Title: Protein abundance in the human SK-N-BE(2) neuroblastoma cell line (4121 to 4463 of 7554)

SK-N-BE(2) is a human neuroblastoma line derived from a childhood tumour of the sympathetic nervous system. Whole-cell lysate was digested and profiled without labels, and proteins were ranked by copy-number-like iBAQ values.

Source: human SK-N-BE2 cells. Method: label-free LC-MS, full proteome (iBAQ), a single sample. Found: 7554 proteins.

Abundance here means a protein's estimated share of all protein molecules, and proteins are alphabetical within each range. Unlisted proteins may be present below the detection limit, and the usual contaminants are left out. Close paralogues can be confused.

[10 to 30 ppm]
gene,name
AATF,Protein AATF
ABCC1,Multidrug resistance-associated protein 1
ABCD3,ATP-binding cassette sub-family D member 3
ACAD10,Acyl-CoA dehydrogenase family member 10
ACO1,Cytoplasmic aconitate hydratase
ACTR8,Actin-related protein 8
ADAM15,Disintegrin and metalloproteinase domain-containing protein 15
ADD2,Beta-adducin
AGAP1,"Arf-GAP with GTPase, ANK repeat and PH domain-containing protein 1"
AIFM2,Ferroptosis suppressor protein 1
AKT3,RAC-gamma serine/threonine-protein kinase
ANKHD1,Ankyrin repeat and KH domain-containing protein 1
APBB1,Amyloid beta precursor protein binding family B member 1
APOBEC3C,DNA dC->dU-editing enzyme APOBEC-3C
APP,Amyloid-beta precursor protein
APPL2,DCC-interacting protein 13-beta
ARAP1,"Arf-GAP with Rho-GAP domain, ANK repeat and PH domain-containing protein 1"
ARHGEF40,Rho guanine nucleotide exchange factor 40
ARL6IP6,ADP-ribosylation factor-like protein 6-interacting protein 6
ARMC8,Armadillo repeat-containing protein 8
ARMT1,Damage-control phosphatase ARMT1
ARRB2,Beta-arrestin-2
ARSB,Arylsulfatase B
ATF2,Cyclic AMP-dependent transcription factor ATF-2
ATF3,Cyclic AMP-dependent transcription factor ATF-3
ATP11C,Phospholipid-transporting ATPase IG
ATRX,Transcriptional regulator ATRX
BAD,Bcl2-associated agonist of cell death
BAG3,BAG family molecular chaperone regulator 3
BECN1,Beclin-1
BGN,Biglycan
BLM,RecQ-like DNA helicase BLM
BLOC1S5,Biogenesis of lysosome-related organelles complex 1 subunit 5
BORCS5,BLOC-1-related complex subunit 5
BRAF,Serine/threonine-protein kinase B-raf
BTBD2,BTB/POZ domain-containing protein 2
BUB1B,Mitotic checkpoint serine/threonine-protein kinase BUB1 beta
BUD13,BUD13 homolog
C12orf57,Protein C10
C1orf122,Uncharacterized protein C1orf122
C2CD2L,Phospholipid transfer protein C2CD2L
CAMKMT,Calmodulin-lysine N-methyltransferase
CAMSAP1,Calmodulin-regulated spectrin-associated protein 1
CARMIL2,"Capping protein, Arp2/3 and myosin-I linker protein 2"
CBX8,Chromobox protein homolog 8
CCNT2,Cyclin-T2
CCP110,Centriolar coiled-coil protein of 110 kDa
CDK16,Cyclin-dependent kinase 16
CDK5RAP1,Mitochondrial tRNA methylthiotransferase CDK5RAP1
CDK8,Cyclin-dependent kinase 8
CDYL,Chromodomain Y-like protein
CHAF1A,Chromatin assembly factor 1 subunit A
CHCHD5,Coiled-coil-helix-coiled-coil-helix domain-containing protein 5
CHM,Rab proteins geranylgeranyltransferase component A 1
CIT,Citron Rho-interacting kinase
CLCN7,H(+)/Cl(-) exchange transporter 7
CMTM4,CKLF-like MARVEL transmembrane domain-containing protein 4
CNOT11,CCR4-NOT transcription complex subunit 11
CNOT6L,CCR4-NOT transcription complex subunit 6-like
CNTNAP1,Contactin-associated protein 1
CNTNAP5,Contactin-associated protein-like 5
COG2,Conserved oligomeric Golgi complex subunit 2
COG3,Conserved oligomeric Golgi complex subunit 3
COIL,Coilin
COMMD3-BMI1,Polycomb complex protein BMI-1
COQ8B,"Atypical kinase COQ8B, mitochondrial"
CPD,Carboxypeptidase D
CRIPT,Cysteine-rich PDZ-binding protein
CROCC,Rootletin
CSNK1G3,Casein kinase I isoform gamma-3
CSRP2,Cysteine and glycine-rich protein 2
CTSL,Procathepsin L
CTSS,Cathepsin S
CTTNBP2NL,CTTNBP2 N-terminal-like protein
CTU2,Cytoplasmic tRNA 2-thiolation protein 2
CWC22,Pre-mRNA-splicing factor CWC22 homolog
CYB5R2,NADH-cytochrome b5 reductase 2
DAGLB,Diacylglycerol lipase-beta
DCN,Decorin
DDX19B,ATP-dependent RNA helicase DDX19B
DDX27,Probable ATP-dependent RNA helicase DDX27
DHX37,Probable ATP-dependent RNA helicase DHX37
DHX57,Putative ATP-dependent RNA helicase DHX57
DHX8,ATP-dependent RNA helicase DHX8
DMAC2,Distal membrane-arm assembly complex protein 2
DMAC2L,"ATP synthase subunit s, mitochondrial"
DNAJB2,DnaJ homolog subfamily B member 2
DNAJC1,DnaJ homolog subfamily C member 1
DNTTIP1,Deoxynucleotidyltransferase terminal-interacting protein 1
DOK3,Docking protein 3
DPYSL4,Dihydropyrimidinase-related protein 4
DSCC1,Sister chromatid cohesion protein DCC1
EAF1,ELL-associated factor 1
EHD4,EH domain-containing protein 4
EIF2AK4,eIF-2-alpha kinase GCN2
ELAVL3,ELAV-like protein 3
ELF2,ETS-related transcription factor Elf-2
ELP4,Elongator complex protein 4
EML3,Echinoderm microtubule-associated protein-like 3
EP300,Histone acetyltransferase p300
EP400,E1A-binding protein p400
EPHX2,Bifunctional epoxide hydrolase 2
ERCC2,General transcription and DNA repair factor IIH helicase subunit XPD
ERCC6L,DNA excision repair protein ERCC-6-like
ERLEC1,Endoplasmic reticulum lectin 1
ETV6,Transcription factor ETV6
FAM20B,Glycosaminoglycan xylosylkinase
FAM8A1,Protein FAM8A1
FAM98A,Protein FAM98A
FASTKD1,"FAST kinase domain-containing protein 1, mitochondrial"
FBXL15,F-box/LRR-repeat protein 15
FBXL20,F-box/LRR-repeat protein 20
FER,Tyrosine-protein kinase Fer
FIBP,Acidic fibroblast growth factor intracellular-binding protein
FN3K,Fructosamine-3-kinase
FNDC3B,Fibronectin type III domain-containing protein 3B
FOXJ3,Forkhead box protein J3
FRMD8,FERM domain-containing protein 8
FRYL,Protein furry homolog-like
FXR2,RNA-binding protein FXR2
GAB1,GRB2-associated-binding protein 1
GALE,UDP-glucose 4-epimerase
GCC1,GRIP and coiled-coil domain-containing protein 1
GCFC2,Intron Large complex component GCFC2
GLCCI1,Glucocorticoid-induced transcript 1 protein
GPHN,Gephyrin
GPM6B,Neuronal membrane glycoprotein M6-b
GPX1,Glutathione peroxidase 1
GRID1,"Glutamate receptor ionotropic, delta-1"
GRK6,G protein-coupled receptor kinase 6
GRN,Progranulin
GTF2B,Transcription initiation factor IIB
GTF2H4,General transcription factor IIH subunit 4
GTPBP2,GTP-binding protein 2
GTPBP3,"5-taurinomethyluridine-[tRNA] synthase subunit GTPB3, mitochondrial"
GUCY1A1,Guanylate cyclase soluble subunit alpha-1
GUCY1B1,Guanylate cyclase soluble subunit beta-1
H7C417,CRAL-TRIO domain-containing protein
HAUS5,HAUS augmin-like complex subunit 5
HEATR1,HEAT repeat-containing protein 1
HECTD1,E3 ubiquitin-protein ligase HECTD1
HIRA,Protein HIRA
HOXC4,Homeobox protein Hox-C4
HPS6,BLOC-2 complex member HPS6
HTT,Huntingtin
IFT122,Intraflagellar transport protein 122 homolog
IGBP1,Immunoglobulin-binding protein 1
IMP3,U3 small nucleolar ribonucleoprotein protein IMP3
INPP5K,Inositol polyphosphate 5-phosphatase K
INPPL1,"Phosphatidylinositol 3,4,5-trisphosphate 5-phosphatase 2"
INTS4,Integrator complex subunit 4
INTS6,Integrator complex subunit 6
IREB2,Iron-responsive element-binding protein 2
ISL2,Insulin gene enhancer protein ISL-2
ITPK1,Inositol-tetrakisphosphate 1-kinase
JTB,Protein JTB
KCT2,Keratinocyte-associated transmembrane protein 2
KCTD15,BTB/POZ domain-containing protein KCTD15
KDSR,3-ketodihydrosphingosine reductase
KIDINS220,Kinase D-interacting substrate of 220 kDa
KIF22,Kinesin-like protein KIF22
KIFAP3,Kinesin-associated protein 3
KPNA4,Importin subunit alpha-3
LDAH,Lipid droplet-associated hydrolase
LEMD2,LEM domain-containing protein 2
LETMD1,LETM1 domain-containing protein 1
LGALSL,Galectin-related protein
LIMS1,LIM and senescent cell antigen-like-containing domain protein 1
LIPA,Lysosomal acid lipase/cholesteryl ester hydrolase
LLGL1,Lethal(2) giant larvae protein homolog 1
LMO1/LMO3,Rhombotin-1
LRRC63,Leucine-rich repeat-containing protein 63
LSM14B,Protein LSM14 homolog B
LTN1,E3 ubiquitin-protein ligase listerin
MACO1,Macoilin
MAP2K4,Dual specificity mitogen-activated protein kinase kinase 4
MAP2K7,Dual specificity mitogen-activated protein kinase kinase 7
MAPK7,Mitogen-activated protein kinase 7
MAPKAPK5,MAP kinase-activated protein kinase 5
MARK3,MAP/microtubule affinity-regulating kinase 3
MASTL,Serine/threonine-protein kinase greatwall
MBTD1,MBT domain-containing protein 1
MCAM,Cell surface glycoprotein MUC18
MCAT,"Malonyl-CoA-acyl carrier protein transacylase, mitochondrial"
MCU,"Calcium uniporter protein, mitochondrial"
MED1,Mediator of RNA polymerase II transcription subunit 1
MED15,Mediator of RNA polymerase II transcription subunit 15
MED23,Mediator of RNA polymerase II transcription subunit 23
METTL15,12S rRNA N(4)-cytidine methyltransferase METTL15
MICU1,"Calcium uptake protein 1, mitochondrial"
MLYCD,"Malonyl-CoA decarboxylase, mitochondrial"
MND1,Meiotic nuclear division protein 1 homolog
MON1A,Vacuolar fusion protein MON1 homolog A
MPC2,Mitochondrial pyruvate carrier 2
MRPS33,Small ribosomal subunit protein mS33
MTMR9,Myotubularin-related protein 9
MTOR,Serine/threonine-protein kinase mTOR
MTX1,Metaxin-1
MZT1,Mitotic-spindle organizing protein 1
N4BP1,NEDD4-binding protein 1
NAF1,H/ACA ribonucleoprotein complex non-core subunit NAF1
NCOA5,Nuclear receptor coactivator 5
NCOR1,Nuclear receptor corepressor 1
NDC80,Kinetochore protein NDC80 homolog
NDUFAF5,"Arginine-hydroxylase NDUFAF5, mitochondrial"
NDUFAF7,"Protein arginine methyltransferase NDUFAF7, mitochondrial"
NDUFAF8,NADH dehydrogenase [ubiquinone] 1 alpha subcomplex assembly factor 8
NFXL1,NF-X1-type zinc finger protein NFXL1
NIPBL,Nipped-B-like protein
NMT2,Glycylpeptide N-tetradecanoyltransferase 2
NOL4,Nucleolar protein 4
NOL6,Nucleolar protein 6
NRBF2,Nuclear receptor-binding factor 2
NT5C3B,7-methylguanosine phosphate-specific 5'-nucleotidase
NUMBL,Numb-like protein
PAAF1,Proteasomal ATPase-associated factor 1
PAK1IP1,p21-activated protein kinase-interacting protein 1
PARL,"Presenilin-associated rhomboid-like protein, mitochondrial"
PARP16,Protein mono-ADP-ribosyltransferase PARP16
PAXIP1,PAX-interacting protein 1
PCBP3,Poly(rC)-binding protein 3
PCGF6,Polycomb group RING finger protein 6
PDP1,"[Pyruvate dehydrogenase [acetyl-transferring]]-phosphatase 1, mitochondrial"
PECAM1,Platelet endothelial cell adhesion molecule
PENK,Proenkephalin-A
PHKA1,"Phosphorylase b kinase regulatory subunit alpha, skeletal muscle isoform"
PHKG2,"Phosphorylase b kinase gamma catalytic chain, liver/testis isoform"
PIGK,GPI-anchor transamidase
PIP4K2C,Phosphatidylinositol 5-phosphate 4-kinase type-2 gamma
PLA2G15,Lysosomal phospholipase A and acyltransferase
PMF1,Polyamine-modulated factor 1
PPIL2,RING-type E3 ubiquitin-protein ligase PPIL2
PPP2R5A,Serine/threonine-protein phosphatase 2A 56 kDa regulatory subunit alpha isoform
PPP4C,Serine/threonine-protein phosphatase 4 catalytic subunit
PPP4R3B,Serine/threonine-protein phosphatase 4 regulatory subunit 3B
PRKAG1,5'-AMP-activated protein kinase subunit gamma-1
PRKCE,Protein kinase C epsilon type
PRKCH,Protein kinase C eta type
PRKRIP1,PRKR-interacting protein 1
PRRC2B,Protein PRRC2B
PRRX1/PRRX2,Paired mesoderm homeobox protein 1
PRUNE1,Exopolyphosphatase PRUNE1
PTPRS,Receptor-type tyrosine-protein phosphatase S
PTRH1,Peptidyl-tRNA hydrolase
RAB13,Ras-related protein Rab-13
RAB23,Ras-related protein Rab-23
RAD51AP1,RAD51-associated protein 1
RALGAPA1,Ral GTPase-activating protein subunit alpha-1
RANBP10,Ran-binding protein 10
REEP6,Receptor expression-enhancing protein
RELN,Reelin
REXO4,RNA exonuclease 4
RFT1,Man(5)GlcNAc(2)-PP-dolichol translocation protein RFT1
RGS4,Regulator of G-protein signaling 4
RNF14,E3 ubiquitin-protein ligase RNF14
ROGDI,Protein rogdi homolog
RRAGD,Ras-related GTP-binding protein D
RSBN1,Lysine-specific demethylase 9
RXRB,Retinoic acid receptor RXR-beta
SAMD1,Sterile alpha motif domain-containing protein 1
SARS2,serine--tRNA ligase
SELENOT,Thioredoxin reductase-like selenoprotein T
SINHCAF,SIN3-HDAC complex-associated factor
SIRT1,NAD-dependent protein deacetylase sirtuin-1
SLC12A2,Solute carrier family 12 member 2
SLC25A19,Mitochondrial thiamine pyrophosphate carrier
SLC27A2,Long-chain fatty acid transport protein 2
SLC33A1,Acetyl-coenzyme A transporter 1
SLX9,Ribosome biogenesis protein SLX9 homolog
SMIM12,Small integral membrane protein 12
SMPD4,Sphingomyelin phosphodiesterase 4
SNX9,Sorting nexin-9
SOD2,"Superoxide dismutase [Mn], mitochondrial"
SON,Protein SON
SORL1,Sortilin-related receptor
SORT1,Sortilin
SP3,Transcription factor Sp3
SPRY1,Protein sprouty homolog 1
STAMBPL1,AMSH-like protease
STAT2,Signal transducer and activator of transcription 2
STXBP5,Syntaxin-binding protein 5
TAF5L,TAF5-like RNA polymerase II p300/CBP-associated factor-associated factor 65 kDa subunit 5L
TANC1,Protein TANC1
TANK,TRAF family member-associated NF-kappa-B activator
TBC1D23,TBC1 domain family member 23
TBCEL,Tubulin-specific chaperone cofactor E-like protein
TBX2,T-box transcription factor TBX2
TCEAL4,Transcription elongation factor A protein-like 4
TCF3,Transcription factor E2-alpha
TCP11L1,T-complex protein 11-like protein 1
TDRD3,Tudor domain-containing protein 3
TENM3,Teneurin-3
TENT4B,Terminal nucleotidyltransferase 4B
TEX30,Testis-expressed protein 30
THG1L,Probable tRNA(His) guanylyltransferase
THOC5,THO complex subunit 5
THTPA,Thiamine-triphosphatase
TIMM17B,Mitochondrial import inner membrane translocase subunit Tim17-B
TJAP1,Tight junction-associated protein 1
TMEM177,Transmembrane protein 177
TMEM41A,Transmembrane protein 41A
TMEM50A,Transmembrane protein 50A
TNPO2,Transportin-2
TOPBP1,DNA topoisomerase 2-binding protein 1
TP53,Cellular tumor antigen p53
TPRKB,EKC/KEOPS complex subunit TPRKB
TRAPPC13,Trafficking protein particle complex subunit 13
TRAPPC9,Trafficking protein particle complex subunit 9
TRIM47,E3 ubiquitin-protein ligase TRIM47
TTC27,Tetratricopeptide repeat protein 27
TUT4,Terminal uridylyltransferase 4
TYW5,tRNA wybutosine-synthesizing protein 5
UBAC1,Ubiquitin-associated domain-containing protein 1
UBE2C,Ubiquitin-conjugating enzyme E2 C
UBE2S,Ubiquitin-conjugating enzyme E2 S
UIMC1,BRCA1-A complex subunit RAP80
ULK3,Serine/threonine-protein kinase ULK3
UNC119,Protein unc-119 homolog A
UPF2,Regulator of nonsense transcripts 2
URGCP,Up-regulator of cell proliferation
USE1,Vesicle transport protein USE1
USP11,Ubiquitin carboxyl-terminal hydrolase 11
USP28,Ubiquitin carboxyl-terminal hydrolase 28
VAC14,Protein VAC14 homolog
VMA12,Vacuolar ATPase assembly protein VMA12
VPS37C,Vacuolar protein sorting-associated protein 37C
VPS72,Vacuolar protein sorting-associated protein 72 homolog
VWA5A,von Willebrand factor A domain-containing protein 5A
WDR33,pre-mRNA 3' end processing protein WDR33
WDR54,WD repeat-containing protein 54
WIPF2,WAS/WASL-interacting protein family member 2
XIAP,E3 ubiquitin-protein ligase XIAP
XPC,DNA repair protein complementing XP-C cells
XPR1,Solute carrier family 53 member 1
YAE1,Protein YAE1 homolog
YIPF3,Protein YIPF3
YTHDC1,YTH domain-containing protein 1
ZCCHC3,Zinc finger CCHC domain-containing protein 3
ZEB1,Zinc finger E-box-binding homeobox 1
ZNF24,Zinc finger protein 24
ZNF428,Zinc finger protein 428
ZNG1A/ZNG1C/ZNG1E/…,Zinc-regulated GTPase metalloprotein activator 1A
ZWINT,Outer kinetochore KNL1 complex subunit ZWINT